## Os06g0320700 (Selenoprotein O), Oryza sativa [Q5ZA96]

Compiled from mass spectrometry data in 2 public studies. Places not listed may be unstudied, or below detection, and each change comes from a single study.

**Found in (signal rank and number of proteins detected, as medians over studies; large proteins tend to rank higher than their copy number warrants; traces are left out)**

• seedling	no. 1400 of 4200 (1 study)
• shoot (Oryza sativa with Rhizoctonia solani)	no. 2000 of 4300 (1 study)
• shoot	no. 2000 of 4300 (1 study)